## Rattus norvegicus Capg Macrophage-capping protein

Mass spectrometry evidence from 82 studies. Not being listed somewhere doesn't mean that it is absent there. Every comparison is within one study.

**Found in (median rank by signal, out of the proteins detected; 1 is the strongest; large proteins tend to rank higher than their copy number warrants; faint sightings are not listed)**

* NR8383 macrophages | rank 5 of 1300 (1 study)
* NR8383 cells | rank 18 of 3700 (2 studies, 7 to 28)
* trigeminal ganglion | rank 200 of 4800 (1 study)
* C6 cells | rank 100 of 1100 (2 studies, 58 to 150)
* cardiac fibroblasts | rank 170 of 2800 (1 study)
* submandibular gland | rank 230 of 4700 (1 study)
* skin | rank 100 of 780 (1 study)
* RCS cells | rank 360 of 3400 (1 study)
* saliva | rank 120 of 360 (1 study)
* thymus | rank 430 of 3800 (1 study)
* prostate | rank 450 of 3900 (1 study)
* cardiomyocytes | rank 510 of 3500 (4 studies, 160 to 1700)
* spleen | rank 490 of 2600 (1 study)
* bone marrow mesenchymal stromal cells | rank 840 of 7300 (1 study)
* bronchoalveolar lavage fluid | rank 220 of 470 (1 study)
* spinal cord | rank 790 of 5500 (4 studies, 220 to 1400)
* right ventricle | rank 600 of 3200 (2 studies, 81 to 1100)
* lung | rank 830 of 5100 (3 studies, 680 to 1200)
* colon | rank 530 of 1800 (1 study)
* left ventricle | rank 1000 of 5400 (1 study)
* left atrium | rank 1100 of 5600 (1 study)
* oligodendrocyte precursor cells | rank 840 of 3400 (1 study)
* cerebellar white matter | rank 1000 of 4900 (1 study)
* cochlea | rank 670 of 2000 (1 study)
* cardiomyocyte-neuron co-culture | rank 770 of 2500 (1 study)
* periodontal ligament | rank 400 of 600 (1 study)
* skeletal muscle | rank 950 of 3400 (1 study)
* right atrium | rank 1200 of 5700 (1 study)
* astrocytes | rank 870 of 2200 (2 studies, 100 to 1600)
* heart | rank 1200 of 4000 (11 studies, middle half 1100 to 1200)
* biotube graft | rank 780 of 1600 (1 study)
* heart left ventricle | rank 1200 of 3300 (4 studies, 190 to 1500)
* heart primordium | rank 1900 of 7200 (1 study)
* spermatids | rank 1400 of 4200 (1 study)
* heart ventricle | rank 1000 of 2100 (1 study)
* cerebellum molecular layer | rank 1700 of 5100 (1 study)
* kidney | rank 1900 of 6200 (4 studies, 1700 to 3400)
* ovary | rank 1200 of 2400 (1 study)
* atrial cardiomyocytes | rank 1700 of 4400 (1 study)
* brain | rank 2200 of 5800 (2 studies, 630 to 3700)
* testis | rank 1600 of 3000 (4 studies, 1300 to 1900)
* cerebral cortex | rank 1800 of 3900 (1 study)
* liver | rank 1800 of 3500 (9 studies, middle half 1600 to 2300)
* spermatocytes | rank 2000 of 4300 (1 study)
* neurointermediate lobe of pituitary | rank 2700 of 7400 (2 studies, 2600 to 2900)
* hippocampus | rank 3300 of 8000 (3 studies, 2400 to 4500)
* primitive heart tube | rank 3100 of 7100 (1 study)
* medial amygdala | rank 2600 of 4500 (1 study)
* glomerulus | rank 3200 of 6200 (1 study)
* kidney tubules | rank 3500 of 5900 (1 study)
* frontal cortex | rank 3800 of 5800 (2 studies, 2900 to 4700)

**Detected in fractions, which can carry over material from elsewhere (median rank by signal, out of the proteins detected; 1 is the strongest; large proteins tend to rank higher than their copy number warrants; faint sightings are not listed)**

* NR8383 cells, culture medium | rank 28 of 450 (1 study)
* NR8383 macrophages, culture medium | rank 39 of 540 (1 study)
* C6 cells, culture medium | rank 140 of 630 (1 study)
* liver, microsomes | rank 940 of 5400 (1 study)
* right ventricle, mitochondria | rank 690 of 2500 (1 study)

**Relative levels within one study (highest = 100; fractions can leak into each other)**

* spleen 100, lung 29, heart 24, kidney 13, down to brain 2
* lung 100, skeletal muscle 82, kidney 41, testis 35

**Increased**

* angiotumoroids of primary rat breast tumor cells co-cultured with adipose-derived microvascular fragments in low-attachment culture vs spheroids of rat adipose-derived microvascular fragments grown in low-attachment culture | angiotumoroid (tumor cells plus microvascular fragments) vs microvascular fragment spheroid | 1.6x (n=4)
* right brain hemisphere of postnatal day 7 Wistar rat pups | hypoxia-ischemia with placebo vs sham surgery | 8.5x (n=12)
* right cerebral cortex of adult rats | MCAO with 7 days reperfusion vs sham | 3.2x (n=4)
* right cerebral cortex of adult rats | MCAO with 14 days reperfusion vs sham | 2.1x (n=4)
* heart tissue of rats | myocardial infarction vs sham operation, 15 days after operation | 2.2x (n=3)
* hippocampus of young (1.5-month-old) male rats | NHE6 knockout vs wild type | 2.6x (n=7)
* hippocampus of 8.5-month-old male rats | NHE6 knockout vs wild type | 5.1x (n=7)
* neonatal rat ventricular myocytes in culture | Tbx18 transduction vs GFP transduction | 2x (n=5)

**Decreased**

* membrane-enriched fraction of rat L6 myoblast cell line differentiated into myotubes | 7-day myotubes vs undifferentiated myoblasts | 1.4x (n=3)
* rat PC12 cells (total cell lysate) | ATG5 knockout vs wild type | 4.1x (n=3)

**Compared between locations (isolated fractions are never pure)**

* Rattus norvegicus | C6 glioma cells vs astrocytes | 1.5x lower (n=11)
* Rattus norvegicus | cardiac fibroblasts vs cardiomyocytes | 2.2x higher (n=3)
* femoral bone tissue of rats | defect callus with scaffold vs contralateral bone, non-diabetic rats, 21 days | 1.6x higher (n=4)
* femoral bone tissue of rats | defect callus with scaffold vs contralateral bone, diabetic rats, 21 days | 1.5x higher (n=4)
* Rattus norvegicus | lung vs kidney | 2.2x higher (n=4)
* Rattus norvegicus | skeletal muscle vs heart | 3.4x lower (n=8, technical repeats)
* Rattus norvegicus | leg muscle vs kidney | 2.1x higher (n=4)
* Rattus norvegicus | testis vs liver, both fresh frozen | 1.7x higher (n=4)